Title: Rack1 (Small ribosomal subunit protein RACK1), Drosophila melanogaster

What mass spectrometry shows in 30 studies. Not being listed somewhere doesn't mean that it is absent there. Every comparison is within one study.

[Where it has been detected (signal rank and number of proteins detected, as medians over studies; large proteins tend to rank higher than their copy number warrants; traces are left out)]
larva — no. 90 of 5100 (2 studies, 51 to 130)
embryo — no. 61 of 1600 (1 study)
S2 cells — no. 62 of 1400 (1 study)
prepupa — no. 150 of 6900 (1 study)
midgut — no. 75 of 1400 (3 studies, 50 to 150)
trachea — no. 54 of 700 (1 study)
head — no. 150 of 4600 (4 studies, 130 to 240)
whole body — no. 150 of 3100 (3 studies, 140 to 220)
S2 cells (Drosophila melanogaster with Cricket paralysis virus) — no. 73 of 750 (2 studies, 58 to 88)
testis — no. 200 of 5700 (1 study)
S2R+ cells — no. 250 of 4200 (1 study)
male accessory gland — no. 160 of 1500 (1 study)
flight muscle — no. 220 of 2200 (1 study)
female reproductive tract — no. 340 of 1700 (1 study)
preblastoderm embryo extract — no. 420 of 2500 (1 study)

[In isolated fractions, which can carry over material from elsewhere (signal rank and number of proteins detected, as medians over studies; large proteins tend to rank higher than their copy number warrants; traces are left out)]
S2 cells, lipid droplets — no. 51 of 4100 (1 study)
embryo, nucleus — no. 74 of 3600 (1 study)
Kc167 cells, nucleus — no. 110 of 3600 (1 study)
L2-4 cells, chromatin — no. 100 of 3400 (1 study)
L2-4 cells, soluble nuclear extract — no. 130 of 3800 (1 study)
L2-4 cells, cytoplasm — no. 130 of 3300 (1 study)
L2-4 cells, membranes — no. 150 of 3900 (1 study)
L2-4 cells, final pellet — no. 270 of 3300 (1 study)
brain, mitochondria — no. 230 of 2000 (1 study)
embryo, nuclear matrix — no. 260 of 1300 (1 study)

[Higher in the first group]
P. entomophila infection (16 h) vs uninfected — dissected guts of adult female Drosophila melanogaster — 1.6-fold (n=5)
salm knockdown vs wild type — indirect flight muscles of adult Drosophila melanogaster — 1.6-fold (n=2)

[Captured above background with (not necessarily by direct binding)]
ER BirA*G3-ER vs cytosolic V5-TurboID labeling — NeutrAvidin pull-downs of biotinylated proteins from fat body of Drosophila melanogaster larvae 0 h after wing imaginal disc ablation — 2.2-fold (n=3)
SmD3::HA pull-down vs no-tag control — anti-HA pull-downs from wing imaginal discs of third-instar Drosophila melanogaster larvae — 2.3-fold (n=4)

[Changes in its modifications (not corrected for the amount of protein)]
K26 SUMOylation (diGly remnant on lysine) (O18640): 6xHis-SUMO-TR pull-down vs wild-type control pull-down — ovaries of adult Drosophila melanogaster, Ni-affinity purified and K-GG enriched — quantified only in His-SUMO (n=3)